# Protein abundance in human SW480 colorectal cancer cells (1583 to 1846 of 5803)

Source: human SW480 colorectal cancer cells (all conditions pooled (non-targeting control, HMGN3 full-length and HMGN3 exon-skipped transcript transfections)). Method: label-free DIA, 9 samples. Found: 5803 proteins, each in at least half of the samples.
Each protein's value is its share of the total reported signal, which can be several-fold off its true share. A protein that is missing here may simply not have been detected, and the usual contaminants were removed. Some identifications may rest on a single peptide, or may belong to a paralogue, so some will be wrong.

1583. NOP53 Ribosome biogenesis protein NOP53 [Q9NZM5] [110 ppm]
1584. PNKP Bifunctional polynucleotide phosphatase/kinase [Q96T60] [110 ppm]
1585. CD58 Lymphocyte function-associated antigen 3 [P19256] [110 ppm]
1586. NUCB1 Nucleobindin-1 [Q02818] [110 ppm]
1587. SNX15 Sorting nexin-15 [Q9NRS6] [110 ppm, found in 7 of 9]
1588. ZC3H4 Zinc finger CCCH domain-containing protein 4 [Q9UPT8] [110 ppm]
1589. NXF1 Nuclear RNA export factor 1 [Q9UBU9] [110 ppm]
1590. HSP90B2P Putative endoplasmin-like protein [Q58FF3] [110 ppm, found in 5 of 9]
1591. HPRT1 Hypoxanthine-guanine phosphoribosyltransferase [P00492] [110 ppm]
1592. PBRM1 Protein polybromo-1 [Q86U86] [110 ppm]
1593. RNMT mRNA cap guanine-N(7) methyltransferase [O43148] [110 ppm]
1594. RBM28 RNA-binding protein 28 [Q9NW13] [110 ppm]
1595. TMEM163 Transmembrane protein 163 [Q8TC26] [110 ppm]
1596. TMEM245 Transmembrane protein 245 [Q9H330] [110 ppm]
1597. MIPEP Mitochondrial intermediate peptidase [Q99797] [110 ppm]
1598. RB1 Retinoblastoma-associated protein [P06400] [110 ppm]
1599. PDCD5 Programmed cell death protein 5 [O14737] [110 ppm]
1600. NDUFB9 NADH dehydrogenase [ubiquinone] 1 beta subcomplex subunit 9 [Q9Y6M9] [110 ppm]
1601. NUP62 Nuclear pore glycoprotein p62 [P37198] [110 ppm]
1602. AARS2 Alanine--tRNA ligase, mitochondrial [Q5JTZ9] [110 ppm]
1603. CARS2 Probable cysteine--tRNA ligase, mitochondrial [Q9HA77] [110 ppm]
1604. CMC2 COX assembly mitochondrial protein 2 homolog [Q9NRP2] [110 ppm]
1605. CHMP1A Charged multivesicular body protein 1a [Q9HD42] [110 ppm]
1606. RBX1 E3 ubiquitin-protein ligase RBX1 [P62877] [110 ppm]
1607. NUP50 Nuclear pore complex protein Nup50 [Q9UKX7] [110 ppm]
1608. TXLNA Alpha-taxilin [P40222] [110 ppm]
1609. ABCE1 ATP-binding cassette sub-family E member 1 [P61221] [110 ppm]
1610. PLS3 Plastin-3 [P13797] [110 ppm]
1611. RAB5A Ras-related protein Rab-5A [P20339] [110 ppm]
1612. DDX24 ATP-dependent RNA helicase DDX24 [Q9GZR7] [110 ppm]
1613. ACOT7 Cytosolic acyl coenzyme A thioester hydrolase [O00154] [110 ppm]
1614. DNPEP Aspartyl aminopeptidase [Q9ULA0] [110 ppm]
1615. MTX1 Metaxin-1 [Q13505] [110 ppm]
1616. LRRC47 Leucine-rich repeat-containing protein 47 [Q8N1G4] [110 ppm]
1617. NCBP2 Nuclear cap-binding protein subunit 2 [P52298] [110 ppm]
1618. CNDP2 Cytosolic non-specific dipeptidase [Q96KP4] [110 ppm]
1619. APP Amyloid-beta precursor protein [P05067] [110 ppm]
1620. DHX16 Pre-mRNA-splicing factor ATP-dependent RNA helicase DHX16 [O60231] [110 ppm]
1621. PCCB Propionyl-CoA carboxylase beta chain, mitochondrial [P05166] [110 ppm]
1622. HSDL1 Inactive hydroxysteroid dehydrogenase-like protein 1 [Q3SXM5] [110 ppm]
1623. MRPS14 Small ribosomal subunit protein uS14m [O60783] [110 ppm]
1624. FLOT2 Flotillin-2 [Q14254] [110 ppm]
1625. TMEM165 Putative divalent cation/proton antiporter TMEM165 [Q9HC07] [110 ppm]
1626. TES Testin [Q9UGI8] [110 ppm]
1627. DAZAP1 DAZ-associated protein 1 [Q96EP5] [110 ppm]
1628. STXBP3 Syntaxin-binding protein 3 [O00186] [110 ppm]
1629. RRM2 Ribonucleoside-diphosphate reductase subunit M2 [P31350] [110 ppm]
1630. SUPT5H Transcription elongation factor SPT5 [O00267] [110 ppm]
1631. CSTF1 Cleavage stimulation factor subunit 1 [Q05048] [110 ppm]
1632. CGGBP1 CGG triplet repeat-binding protein 1 [Q9UFW8] [110 ppm]
1633. BTF3L4 Transcription factor BTF3 homolog 4 [Q96K17] [110 ppm]
1634. APPL1 DCC-interacting protein 13-alpha [Q9UKG1] [110 ppm]
1635. COX7A2L Cytochrome c oxidase subunit 7A2-like, mitochondrial [O14548] [110 ppm]
1636. VRK1 Serine/threonine-protein kinase VRK1 [Q99986] [110 ppm]
1637. TMUB1 Transmembrane and ubiquitin-like domain-containing protein 1 [Q9BVT8] [100 ppm]
1638. ITPR3 Inositol 1,4,5-trisphosphate-gated calcium channel ITPR3 [Q14573] [100 ppm]
1639. CISD2 CDGSH iron-sulfur domain-containing protein 2 [Q8N5K1] [100 ppm]
1640. RAVER1 Ribonucleoprotein PTB-binding 1 [Q8IY67] [100 ppm]
1641. HDHD3 Haloacid dehalogenase-like hydrolase domain-containing protein 3 [Q9BSH5] [100 ppm]
1642. NDUFA10 NADH dehydrogenase [ubiquinone] 1 alpha subcomplex subunit 10, mitochondrial [O95299] [100 ppm]
1643. EHD1 EH domain-containing protein 1 [Q9H4M9] [100 ppm]
1644. NAPA Alpha-soluble NSF attachment protein [P54920] [100 ppm]
1645. EDC4 Enhancer of mRNA-decapping protein 4 [Q6P2E9] [100 ppm]
1646. INTS13 Integrator complex subunit 13 [Q9NVM9] [100 ppm]
1647. IBA57 Iron-sulfur cluster assembly factor IBA57, mitochondrial [Q5T440] [100 ppm]
1648. ACAA1 3-ketoacyl-CoA thiolase, peroxisomal [P09110] [100 ppm]
1649. CD151 CD151 antigen [P48509] [100 ppm]
1650. MFAP1 Microfibrillar-associated protein 1 [P55081] [100 ppm]
1651. RBM3 RNA-binding protein 3 [P98179] [100 ppm]
1652. MRPL24 Large ribosomal subunit protein uL24m [Q96A35] [100 ppm]
1653. PSMA2 Proteasome subunit alpha type-2 [P25787] [100 ppm]
1654. STARD3NL STARD3 N-terminal-like protein [O95772] [100 ppm]
1655. ANXA11 Annexin A11 [P50995] [100 ppm]
1656. INCENP Inner centromere protein [Q9NQS7] [100 ppm]
1657. UQCR10 Cytochrome b-c1 complex subunit 9 [Q9UDW1] [100 ppm]
1658. ELOB Elongin-B [Q15370] [100 ppm]
1659. NSUN5 28S rRNA (cytosine-C(5))-methyltransferase [Q96P11] [100 ppm]
1660. MRTO4 mRNA turnover protein 4 homolog [Q9UKD2] [100 ppm]
1661. MTX2 Metaxin-2 [O75431] [100 ppm]
1662. CHERP Calcium homeostasis endoplasmic reticulum protein [Q8IWX8] [100 ppm]
1663. MRPL21 Large ribosomal subunit protein bL21m [Q7Z2W9] [100 ppm]
1664. NSDHL Sterol-4-alpha-carboxylate 3-dehydrogenase, decarboxylating [Q15738] [100 ppm]
1665. APOE Apolipoprotein E [P02649] [100 ppm]
1666. EHD4 EH domain-containing protein 4 [Q9H223] [100 ppm]
1667. NAPRT Nicotinate phosphoribosyltransferase [Q6XQN6] [100 ppm]
1668. RBM17 Splicing factor 45 [Q96I25] [100 ppm]
1669. WDR12 Ribosome biogenesis protein WDR12 [Q9GZL7] [100 ppm]
1670. PRAF2 PRA1 family protein 2 [O60831] [100 ppm]
1671. EIF2AK2 Interferon-induced, double-stranded RNA-activated protein kinase [P19525] [100 ppm]
1672. NAE1 NEDD8-activating enzyme E1 regulatory subunit [Q13564] [100 ppm]
1673. ACSF3 Malonate--CoA ligase ACSF3, mitochondrial [Q4G176] [100 ppm]
1674. NDUFAF4 NADH dehydrogenase [ubiquinone] 1 alpha subcomplex assembly factor 4 [Q9P032] [100 ppm]
1675. NAGA Alpha-N-acetylgalactosaminidase [P17050] [100 ppm]
1676. PPIF Peptidyl-prolyl cis-trans isomerase F, mitochondrial [P30405] [100 ppm]
1677. STMN2 Stathmin-2 [Q93045] [100 ppm]
1678. SAR1B Small COPII coat GTPase SAR1B [Q9Y6B6] [100 ppm]
1679. DNTTIP2 Deoxynucleotidyltransferase terminal-interacting protein 2 [Q5QJE6] [100 ppm]
1680. THOC1 THO complex subunit 1 [Q96FV9] [100 ppm]
1681. CCDC150 Coiled-coil domain-containing protein 150 [Q8NCX0] [100 ppm, found in 8 of 9]
1682. GATAD2B Transcriptional repressor p66-beta [Q8WXI9] [100 ppm]
1683. PPOX Protoporphyrinogen oxidase [P50336] [100 ppm]
1684. ACACA Acetyl-CoA carboxylase 1 [Q13085] [100 ppm]
1685. STX12 Syntaxin-12 [Q86Y82] [100 ppm]
1686. ALDOC Fructose-bisphosphate aldolase C [P09972] [100 ppm]
1687. COASY Bifunctional coenzyme A synthase [Q13057] [100 ppm]
1688. AIF1L Allograft inflammatory factor 1-like [Q9BQI0] [100 ppm]
1689. BZW2 eIF5-mimic protein 1 [Q9Y6E2] [100 ppm]
1690. SMIM20 Small integral membrane protein 20 [Q8N5G0] [100 ppm]
1691. CTPS1 CTP synthase 1 [P17812] [100 ppm]
1692. ACTL6A Actin-like protein 6A [O96019] [100 ppm]
1693. HMOX2 Heme oxygenase 2 [P30519] [100 ppm]
1694. C2orf49 Ashwin [Q9BVC5] [100 ppm]
1695. GPX1 Glutathione peroxidase 1 [P07203] [100 ppm]
1696. MRPL4 Large ribosomal subunit protein uL4m [Q9BYD3] [100 ppm]
1697. DNM1L Dynamin-1-like protein [O00429] [100 ppm]
1698. FIP1L1 Pre-mRNA 3'-end-processing factor FIP1 [Q6UN15] [100 ppm]
1699. AP1B1 AP-1 complex subunit beta-1 [Q10567] [100 ppm]
1700. FSCN1 Fascin [Q16658] [100 ppm]
1701. MRPL1 Large ribosomal subunit protein uL1m [Q9BYD6] [100 ppm]
1702. DHX30 ATP-dependent RNA helicase DHX30 [Q7L2E3] [100 ppm]
1703. UBL4A Ubiquitin-like protein 4A [P11441] [100 ppm]
1704. MRPL46 Large ribosomal subunit protein mL46 [Q9H2W6] [100 ppm]
1705. POLR2L DNA-directed RNA polymerases I, II, and III subunit RPABC5 [P62875] [100 ppm]
1706. TPM1 Tropomyosin alpha-1 chain [P09493] [99 ppm]
1707. SCARB1 Scavenger receptor class B member 1 [Q8WTV0] [99 ppm]
1708. METAP1 Methionine aminopeptidase 1 [P53582] [99 ppm]
1709. TMEM214 Transmembrane protein 214 [Q6NUQ4] [99 ppm]
1710. CARS1 Cysteine--tRNA ligase, cytoplasmic [P49589] [99 ppm]
1711. MXRA7 Matrix-remodeling-associated protein 7 [P84157] [99 ppm]
1712. TRIP11 Thyroid receptor-interacting protein 11 [Q15643] [99 ppm]
1713. NDUFA9 NADH dehydrogenase [ubiquinone] 1 alpha subcomplex subunit 9, mitochondrial [Q16795] [99 ppm]
1714. NOC4L Nucleolar complex protein 4 homolog [Q9BVI4] [99 ppm]
1715. LARS2 Leucine--tRNA ligase, mitochondrial [Q15031] [99 ppm]
1716. PNO1 RNA-binding protein PNO1 [Q9NRX1] [99 ppm]
1717. MDC1 Mediator of DNA damage checkpoint protein 1 [Q14676] [98 ppm]
1718. M6PR Cation-dependent mannose-6-phosphate receptor [P20645] [98 ppm]
1719. TGOLN2 Trans-Golgi network integral membrane protein 2 [O43493] [98 ppm]
1720. ALG1 Chitobiosyldiphosphodolichol beta-mannosyltransferase [Q9BT22] [98 ppm]
1721. CDH3 Cadherin-3 [P22223] [98 ppm]
1722. MPG DNA-3-methyladenine glycosylase [P29372] [97 ppm]
1723. NHP2 H/ACA ribonucleoprotein complex subunit 2 [Q9NX24] [97 ppm]
1724. PSPH Phosphoserine phosphatase [P78330] [97 ppm]
1725. UQCRQ Cytochrome b-c1 complex subunit 8 [O14949] [97 ppm]
1726. TRMT10C tRNA methyltransferase 10 homolog C [Q7L0Y3] [97 ppm]
1727. AGPAT2 1-acyl-sn-glycerol-3-phosphate acyltransferase beta [O15120] [97 ppm]
1728. NDUFS2 NADH dehydrogenase [ubiquinone] iron-sulfur protein 2, mitochondrial [O75306] [97 ppm]
1729. NKRF NF-kappa-B-repressing factor [O15226] [97 ppm]
1730. OXSR1 Serine/threonine-protein kinase OSR1 [O95747] [97 ppm]
1731. SMCHD1 Structural maintenance of chromosomes flexible hinge domain-containing protein 1 [A6NHR9] [97 ppm]
1732. MRPL2 Large ribosomal subunit protein uL2m [Q5T653] [97 ppm]
1733. RAB13 Ras-related protein Rab-13 [P51153] [97 ppm]
1734. SSR3 Translocon-associated protein subunit gamma [Q9UNL2] [97 ppm]
1735. CLPTM1 Putative lipid scramblase CLPTM1 [O96005] [97 ppm]
1736. USO1 General vesicular transport factor p115 [O60763] [97 ppm]
1737. SAP30L Histone deacetylase complex subunit SAP30L [Q9HAJ7] [96 ppm]
1738. DCTN3 Dynactin subunit 3 [O75935] [96 ppm]
1739. RPS24 Small ribosomal subunit protein eS24 [P62847] [96 ppm]
1740. RAD50 DNA repair protein RAD50 [Q92878] [96 ppm]
1741. GEMIN5 Gem-associated protein 5 [Q8TEQ6] [96 ppm]
1742. CCNK Cyclin-K [O75909] [96 ppm]
1743. APOBEC3G DNA dC->dU-editing enzyme APOBEC-3G [Q9HC16] [96 ppm]
1744. NCAPD2 Condensin complex subunit 1 [Q15021] [96 ppm]
1745. FAM162A Protein FAM162A [Q96A26] [96 ppm]
1746. CTSA Lysosomal protective protein [P10619] [95 ppm]
1747. ME2 NAD-dependent malic enzyme, mitochondrial [P23368] [95 ppm]
1748. DYNLL1 Dynein light chain 1, cytoplasmic [P63167] [95 ppm]
1749. CPSF3 Cleavage and polyadenylation specificity factor subunit 3 [Q9UKF6] [95 ppm]
1750. CHORDC1 Cysteine and histidine-rich domain-containing protein 1 [Q9UHD1] [95 ppm]
1751. VIL1 Villin-1 [P09327] [95 ppm]
1752. SMARCC1 SWI/SNF complex subunit SMARCC1 [Q92922] [95 ppm]
1753. ATP1B1 Sodium/potassium-transporting ATPase subunit beta-1 [P05026] [95 ppm]
1754. SUGP2 SURP and G-patch domain-containing protein 2 [Q8IX01] [95 ppm]
1755. NGDN Neuroguidin [Q8NEJ9] [95 ppm]
1756. UQCRFS1 Cytochrome b-c1 complex subunit Rieske, mitochondrial [P47985] [95 ppm]
1757. MGAT2 Alpha-1,6-mannosyl-glycoprotein 2-beta-N-acetylglucosaminyltransferase [Q10469] [94 ppm]
1758. MYEF2 Myelin expression factor 2 [Q9P2K5] [94 ppm]
1759. NOL11 Nucleolar protein 11 [Q9H8H0] [94 ppm]
1760. ZFYVE19 Abscission/NoCut checkpoint regulator [Q96K21] [94 ppm, found in 8 of 9]
1761. NUP54 Nucleoporin p54 [Q7Z3B4] [94 ppm]
1762. JUP Junction plakoglobin [P14923] [94 ppm]
1763. UBXN1 UBX domain-containing protein 1 [Q04323] [94 ppm]
1764. LYAR Cell growth-regulating nucleolar protein [Q9NX58] [94 ppm]
1765. MANF Mesencephalic astrocyte-derived neurotrophic factor [P55145] [94 ppm]
1766. NUP85 Nuclear pore complex protein Nup85 [Q9BW27] [94 ppm]
1767. HEXIM1 Protein HEXIM1 [O94992] [93 ppm]
1768. PUS7 Pseudouridylate synthase 7 homolog [Q96PZ0] [93 ppm]
1769. GNB1 Guanine nucleotide-binding protein G(I)/G(S)/G(T) subunit beta-1 [P62873] [93 ppm]
1770. MTA1 Metastasis-associated protein MTA1 [Q13330] [93 ppm]
1771. FLOT1 Flotillin-1 [O75955] [93 ppm]
1772. ENO2 Gamma-enolase [P09104] [93 ppm]
1773. MTHFD1L Monofunctional C1-tetrahydrofolate synthase, mitochondrial [Q6UB35] [93 ppm]
1774. CRIP1 Cysteine-rich protein 1 [P50238] [93 ppm]
1775. RPF2 Ribosome production factor 2 homolog [Q9H7B2] [93 ppm]
1776. SDC1 Syndecan-1 [P18827] [93 ppm]
1777. NARS2 Asparaginyl-tRNA synthetase [Q96I59] [93 ppm]
1778. CFAP20 Cilia- and flagella-associated protein 20 [Q9Y6A4] [93 ppm]
1779. CD59 CD59 glycoprotein [P13987] [93 ppm]
1780. L2HGDH L-2-hydroxyglutarate dehydrogenase, mitochondrial [Q9H9P8] [93 ppm]
1781. DIAPH1 Protein diaphanous homolog 1 [O60610] [93 ppm]
1782. TMEM41B Transmembrane protein 41B [Q5BJD5] [93 ppm]
1783. ZFP91 E3 ubiquitin-protein ligase ZFP91 [Q96JP5] [92 ppm]
1784. ABCD3 ATP-binding cassette sub-family D member 3 [P28288] [92 ppm]
1785. RBM42 RNA-binding protein 42 [Q9BTD8] [92 ppm]
1786. EIF3J Eukaryotic translation initiation factor 3 subunit J [O75822] [92 ppm]
1787. AIP AH receptor-interacting protein [O00170] [92 ppm]
1788. PWP2 Periodic tryptophan protein 2 homolog [Q15269] [92 ppm]
1789. SH3BP4 SH3 domain-binding protein 4 [Q9P0V3] [92 ppm]
1790. OPA3 Optic atrophy 3 protein [Q9H6K4] [92 ppm]
1791. ANXA7 Annexin A7 [P20073] [92 ppm]
1792. STUB1 E3 ubiquitin-protein ligase CHIP [Q9UNE7] [92 ppm]
1793. ESD S-formylglutathione hydrolase [P10768] [92 ppm]
1794. DCPS m7GpppX diphosphatase [Q96C86] [92 ppm]
1795. CACYBP Calcyclin-binding protein [Q9HB71] [91 ppm]
1796. PAPSS1 Bifunctional 3'-phosphoadenosine 5'-phosphosulfate synthase 1 [O43252] [91 ppm]
1797. CYB5R1 NADH-cytochrome b5 reductase 1 [Q9UHQ9] [91 ppm]
1798. DDX54 ATP-dependent RNA helicase DDX54 [Q8TDD1] [91 ppm]
1799. DRAP1 Dr1-associated corepressor [Q14919] [91 ppm]
1800. PTGES2 Prostaglandin E synthase 2 [Q9H7Z7] [91 ppm]
1801. PCF11 Pre-mRNA cleavage complex 2 protein Pcf11 [O94913] [91 ppm]
1802. BAG2 BAG family molecular chaperone regulator 2 [O95816] [91 ppm]
1803. P3H1 Prolyl 3-hydroxylase 1 [Q32P28] [91 ppm]
1804. RHOT2 Mitochondrial Rho GTPase 2 [Q8IXI1] [91 ppm]
1805. RIF1 Telomere-associated protein RIF1 [Q5UIP0] [91 ppm]
1806. PAF1 RNA polymerase II-associated factor 1 homolog [Q8N7H5] [91 ppm]
1807. REXO4 RNA exonuclease 4 [Q9GZR2] [91 ppm]
1808. NDUFA6 NADH dehydrogenase [ubiquinone] 1 alpha subcomplex subunit 6 [P56556] [90 ppm]
1809. ZC3H15 Zinc finger CCCH domain-containing protein 15 [Q8WU90] [90 ppm]
1810. DOCK9 Dedicator of cytokinesis protein 9 [Q9BZ29] [90 ppm]
1811. COX7B Cytochrome c oxidase subunit 7B, mitochondrial [P24311] [90 ppm]
1812. RBM4 RNA-binding protein 4 [Q9BWF3] [90 ppm]
1813. FABP5 Fatty acid-binding protein 5 [Q01469] [90 ppm]
1814. NARS1 Asparagine--tRNA ligase, cytoplasmic [O43776] [90 ppm]
1815. QDPR Dihydropteridine reductase [P09417] [90 ppm]
1816. CALD1 Caldesmon [Q05682] [90 ppm]
1817. MAVS Mitochondrial antiviral-signaling protein [Q7Z434] [90 ppm]
1818. SCAF4 SR-related and CTD-associated factor 4 [O95104] [90 ppm]
1819. GLA Alpha-galactosidase A [P06280] [90 ppm]
1820. ARF5 ADP-ribosylation factor 5 [P84085] [90 ppm]
1821. SLCO4A1 Solute carrier organic anion transporter family member 4A1 [Q96BD0] [90 ppm]
1822. ABCF1 ATP-binding cassette sub-family F member 1 [Q8NE71] [90 ppm]
1823. UCHL5 Ubiquitin carboxyl-terminal hydrolase isozyme L5 [Q9Y5K5] [90 ppm]
1824. SUN1 SUN domain-containing protein 1 [O94901] [90 ppm]
1825. OCLN Occludin [Q16625] [90 ppm]
1826. PYGB Glycogen phosphorylase, brain form [P11216] [90 ppm]
1827. QPCTL Glutaminyl-peptide cyclotransferase-like protein [Q9NXS2] [90 ppm]
1828. LTA4H Leukotriene A-4 hydrolase [P09960] [90 ppm]
1829. LARP7 La-related protein 7 [Q4G0J3] [90 ppm]
1830. AARS1 Alanine--tRNA ligase, cytoplasmic [P49588] [89 ppm]
1831. LAP3 Cytosol aminopeptidase [P28838] [89 ppm]
1832. XAB2 Pre-mRNA-splicing factor SYF1 [Q9HCS7] [89 ppm]
1833. SMARCA4 SWI/SNF-related matrix-associated actin-dependent regulator of chromatin subfamily A member 4 [P51532] [89 ppm]
1834. FAM50A Protein FAM50A [Q14320] [89 ppm]
1835. LCLAT1 Lysocardiolipin acyltransferase 1 [Q6UWP7] [89 ppm]
1836. SUPT6H Transcription elongation factor SPT6 [Q7KZ85] [89 ppm]
1837. FAHD2A Oxaloacetate tautomerase FAHD2A, mitochondrial [Q96GK7] [89 ppm]
1838. COA4 Cytochrome c oxidase assembly factor 4 homolog, mitochondrial [Q9NYJ1] [89 ppm]
1839. EPHA2 Ephrin type-A receptor 2 [P29317] [89 ppm]
1840. NDUFB2 NADH dehydrogenase [ubiquinone] 1 beta subcomplex subunit 2, mitochondrial [O95178] [89 ppm]
1841. SORL1 Sortilin-related receptor [Q92673] [89 ppm]
1842. TPP2 Tripeptidyl-peptidase 2 [P29144] [88 ppm]
1843. SLC25A10 Mitochondrial dicarboxylate carrier [Q9UBX3] [88 ppm]
1844. CHDH Choline dehydrogenase, mitochondrial [Q8NE62] [88 ppm]
1845. YARS2 Tyrosine--tRNA ligase, mitochondrial [Q9Y2Z4] [88 ppm]
1846. THOC5 THO complex subunit 5 [Q13769] [88 ppm]